## aroF (Phospho-2-dehydro-3-deoxyheptonate aldolase, Tyr-sensitive), Escherichia coli

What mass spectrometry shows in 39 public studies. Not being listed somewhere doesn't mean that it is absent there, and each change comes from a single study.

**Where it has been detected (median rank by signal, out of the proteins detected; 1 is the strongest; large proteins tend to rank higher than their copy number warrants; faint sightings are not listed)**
- biofilm  no. 540 of 2400 (1 study)
- cultured cells  no. 630 of 1900 (31 studies, middle half 380 to 1200)
- cultured cells (Escherichia coli with Escherichia virus T7)  no. 1300 of 2700 (1 study)
- cultured cells (Escherichia coli with Escherichia phage hildybeyeler)  no. 1600 of 2400 (1 study)

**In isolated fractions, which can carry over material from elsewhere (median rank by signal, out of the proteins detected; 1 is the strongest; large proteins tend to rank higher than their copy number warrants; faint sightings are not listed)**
- culture medium (Escherichia phage lambda with Escherichia coli)  no. 230 of 1500 (1 study)
- cultured cells, soluble fraction  no. 380 of 2100 (1 study)

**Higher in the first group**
- fur ryhB double deletion vs wild type, aerobic growth — Escherichia coli K-12 MG1655 cells grown in MOPS glucose minimal medium — 1.7x (n=3)
- 90 min outgrowth vs stationary phase (0 min) — Escherichia coli K-12 cells growing in LB — 4.3x (n=2)
- early stationary phase vs exponential phase — Escherichia coli K-12 DH5α cells grown in M9LB medium — 5.4x (n=3)
- early stationary phase vs exponential phase — OOPS interphase (protein-RNA adducts) from UV-cross-linked Escherichia coli K-12 DH5α cells grown in M9LB medium — 5.2x (n=3)
- 5x rnpA49 amplification vs rnpA49 parent, both at 40 C — Escherichia coli K-12 MG1655 cultures — 1.7x (n=2)
- 0.95 mM glyphosate from start (chronic) vs vehicle control — Escherichia coli K-12 MG1655 cultures in minimal medium — 7x (n=3)
- 0.95 mM glyphosate added at 4 h (acute) vs vehicle control — Escherichia coli K-12 MG1655 cultures in minimal medium — 3x (n=3)
- evolved K4Me2 vs K4e parental strain, during mevalonate production — engineered formatotrophic Escherichia coli K4 strains carrying the mevalonate pathway plasmid — 2.8x (n=4)

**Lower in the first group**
- editing-deficient IleRS vs wild-type IleRS, both with clpB deletion and valine added — Escherichia coli K-12 cells — 5.9x (n=4)
- editing-deficient IleRS vs wild-type IleRS, both with clpB deletion and norvaline added — Escherichia coli K-12 cells — 3.9x (n=4)
- valine added vs no addition, editing-deficient IleRS with clpB deletion — Escherichia coli K-12 cells — 5.5x (n=4)
- norvaline added vs no addition, editing-deficient IleRS with clpB deletion — Escherichia coli K-12 cells — 4.9x (n=4); this study has 2 more such comparisons
- fur deletion vs wild type, anaerobic growth — Escherichia coli K-12 MG1655 cells grown in MOPS glucose minimal medium — 1.7x (n=3)
- aerobic vs anaerobic growth, wild type — Escherichia coli K-12 MG1655 cells grown in MOPS glucose minimal medium — 1.6x (n=3)
- sdsR deletion vs wild type — Escherichia coli K-12 MG1655 cells grown in Gutnick minimal medium and nitrogen-starved for 24 h — 1.9x (n=3)
- 5x rnpA49 amplification vs rnpA49 parent, both at 30 C — Escherichia coli K-12 MG1655 cultures — 1.3x (n=2)
- argR deletion vs wild type, both in glucose plus L-arginine — Escherichia coli BW25113 cells grown in M9 minimal medium — 2x (n=3)
- glucose plus casamino acids vs glucose only, wild type — Escherichia coli BW25113 cells grown in M9 minimal medium — 40x (n=3)
- glucose plus casamino acids vs glucose only, argR deletion — Escherichia coli BW25113 cells grown in M9 minimal medium — 20x (n=3)
- strain LY177 vs strain BW25113, both in glucose — Escherichia coli cells grown in M9 minimal medium — 2x (n=3)
- glucose plus casamino acids vs glucose only, strain LY177 — Escherichia coli cells grown in M9 minimal medium — 3.9x (n=3)
- Resc4 expression vs natural metC expression — soluble fraction of E. coli delta metC cells grown in minimal medium to stationary phase — 2.4x (n=3)
- 0.05 mM IPTG vs no IPTG, phaB plasmid — engineered E. coli strain MX203 cultures — 3.1x (n=3)
- 0.5 mM IPTG vs no IPTG, phaB plasmid — engineered E. coli strain MX203 cultures — 3.2x (n=3)
- tsp deletion vs wild type — Escherichia coli K-12 MG1655 cells in late stationary phase LB culture — 1.5x (n=3)